**Polar metabolites in untreated wild-type Bacillus subtilis cells (negative-mode HILIC)**

Wild-type Bacillus subtilis of the laboratory strain CU1065, a derivative of strain 168, was grown in LB broth at 37 °C to early exponential phase. Cells were quenched and extracted in cold acetonitrile:methanol:water. Polar metabolites were then measured by hydrophilic-interaction chromatography and QTOF mass spectrometry in negative ion mode. These cells are the untreated reference for a study of manganese toxicity.

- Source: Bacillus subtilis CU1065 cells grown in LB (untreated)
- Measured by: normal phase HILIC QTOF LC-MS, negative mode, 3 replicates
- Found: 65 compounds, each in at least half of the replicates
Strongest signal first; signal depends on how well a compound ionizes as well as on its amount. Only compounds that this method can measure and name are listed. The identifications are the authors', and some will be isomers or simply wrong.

rank	compound
1	Glutamic acid
2	UMP
3	Citric acid
4	Succinic acid
5	AMP
6	ADP
7	Pyroglutamic acid
8	UDP-N-acetylmuramic acid
9	Lactic acid
10	UDP
11	Hexose phosphate
12	Alanine
13	UDP-N-acetylglucosamine
14	Alanyl-alanine
15	N-Acetyl-2,4-diaminobutanoic acid
16	CMP
17	AICAR
18	4-Methyl-2-oxovaleric acid
19	3-Methyl-2-oxovaleric acid
20	GDP
21	CDP
22	GMP
23	Pantoic acid
24	2,3-Dihydroxy-2-methylpentanoic acid
25	2,3-Dihydroxy-3-methylvaleric acid
26	Sedoheptulose 7-phosphate
27	UDP-hexose
28	Hexose bisphosphate
29	Phosphoenolpyruvic acid
30	Glycine
31	Hexose
32	3-Deoxy-D-arabino-heptulosonate 7-phosphate
33	Aspartate 4-semialdehyde
34	Pyruvic acid
35	Malic acid
36	3-Methyl-2-oxobutyric acid
37	Glutamine
38	2-Oxoglutaric acid
39	6-Phosphoglucono-1,5-lactone
40	Methylmaleic acid
41	Propionyl adenylate
42	Succinic semialdehyde
43	2'-Deoxyadenosine
44	2-Deoxyribose
45	Asparagine
46	cis-Aconitic acid
47	Mannitol
48	Galactitol
49	Methylmalic acid
50	Adenosine
51	Deoxyguanosine
52	Glyceric acid
53	Methylcitric acid
54	Homocitric acid
55	Xanthine
56	4-Hydroxyglutamic acid
57	2-Acetolactic acid
58	Glutamylcysteine
59	Isopropylmalic acid
60	IMP
61	Arabinose
62	Galactonic acid
63	Homocysteine
64	Phenylpyruvic acid
65	4-Acetamidobutanal

Glutamate dominates the signal, which is typical of bacteria, where it is the main intracellular anion. Nucleotides and the peptidoglycan precursors UDP-N-acetylmuramic acid and UDP-N-acetylglucosamine also rank high. Some isomeric names share one signal and should be read as alternative assignments, for example alanyl-alanine and N-acetyl-2,4-diaminobutanoic acid, or mannitol and galactitol.